TG 20:2_36:1

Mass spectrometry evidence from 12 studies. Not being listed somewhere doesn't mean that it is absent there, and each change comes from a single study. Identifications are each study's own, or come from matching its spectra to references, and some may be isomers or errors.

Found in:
* blood plasma (Homo sapiens) — 3 studies
* liver (Mus musculus) — 2 studies
* blood serum (Homo sapiens) — 1 study
* umbilical cord blood plasma (Homo sapiens) — 1 study
* MCF-7 cells (Homo sapiens) — 1 study
* T-47D cells (Homo sapiens) — 1 study
* A549 cells (Homo sapiens) — 1 study
* bone marrow-derived macrophages (Mus musculus) — 1 study
* liver tumor (Mus musculus) — 1 study
* white adipose tissue (Myotis lucifugus) — 1 study

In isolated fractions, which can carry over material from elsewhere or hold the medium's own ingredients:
* SH-SY5Y cells, endolysosomes (Homo sapiens) — 1 study

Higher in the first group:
* acetylated LDL preload vs untreated [bone marrow-derived macrophages from male C57BL/6J mice]: 11× (n=4)
* TLR3 ligand (48 h) vs untreated [bone marrow-derived macrophages from male C57BL/6J mice]: 18× (n=4)
* TLR4 ligand (48 h) vs untreated [bone marrow-derived macrophages from male C57BL/6J mice]: 18× (n=4)
* TLR2 ligand (48 h) vs no ligand, both preloaded with acetylated LDL [bone marrow-derived macrophages from male C57BL/6J mice]: 1.6× (n=4); this study has 4 more such comparisons
* TLR3 ligand (24 h) vs untreated [bone marrow-derived macrophages differentiated in culture from C57BL/6J mice]: 3.8× (n=4)
* TLR4 ligand (24 h) vs untreated [bone marrow-derived macrophages differentiated in culture from C57BL/6J mice]: 2.3× (n=4)
* TLR3 ligand (48 h) vs untreated [bone marrow-derived macrophages differentiated in culture from C57BL/6J mice]: 15× (n=4)
* TLR4 ligand (48 h) vs untreated [bone marrow-derived macrophages differentiated in culture from C57BL/6J mice]: 6.9× (n=4)
* TLR7 ligand (48 h) vs untreated [bone marrow-derived macrophages differentiated in culture from C57BL/6J mice]: 1.6× (n=4)
* TLR3 ligand (48 h) vs untreated, wild type [bone marrow-derived macrophages from C57BL/6J mice]: 7.7× (n=3)
* TLR4 ligand (48 h) vs untreated, wild type [bone marrow-derived macrophages from C57BL/6J mice]: 5.2× (n=4)
* TLR3 ligand (48 h) vs untreated [bone marrow-derived macrophages from C57BL/6J mice]: 26× (n=4)
* TLR4 ligand (48 h) vs untreated [bone marrow-derived macrophages from C57BL/6J mice]: 7× (n=4)
* TLR7 ligand (48 h) vs untreated [bone marrow-derived macrophages from C57BL/6J mice]: 3.6× (n=4)
* TLR9 ligand (48 h) vs untreated [bone marrow-derived macrophages from C57BL/6J mice]: 1.9× (n=4)
* TLR3 ligand vs untreated [bone marrow-derived macrophages from C57BL/6J mice, wild-type]: 7.5× (n=4)
* TLR4 ligand vs untreated [bone marrow-derived macrophages from C57BL/6J mice, wild-type]: 2× (n=4)
* TLR4 ligand plus interferon-gamma vs untreated [bone marrow-derived macrophages from C57BL/6J mice, wild-type]: 4.6× (n=4)
* TLR4 ligand plus interferon-gamma vs untreated, in IFNAR knockout cells [bone marrow-derived macrophages from C57BL/6J mice, IFNAR knockout]: 3.5× (n=4)
* high fat diet vs control diet, both PBS injected [liver of adult male C57BL/6N mice]: 8.9× (n=4)
* chronic 10% CCl4 vs olive oil control [liver of adult male mice]: 3.2× (n=6)
* tumor vs adjacent liver, high fat diet with diethylnitrosamine [hepatocellular carcinoma tumor tissue of adult male C57BL/6N mice vs liver of adult male C57BL/6N mice]: 4.6× (n=4)
* palbociclib (200 nM, 7 days) vs DMSO [human MCF-7 breast cancer cells]: 2.1× (n=4)
* giredestrant plus palbociclib (7 days) vs DMSO [human MCF-7 breast cancer cells]: 5.8× (n=4)

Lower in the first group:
* giredestrant (1 nM, 7 days) vs DMSO [human T-47D breast cancer cells]: 1.6× (n=4)
* giredestrant plus palbociclib (7 days) vs DMSO [human T-47D breast cancer cells]: 2× (n=4)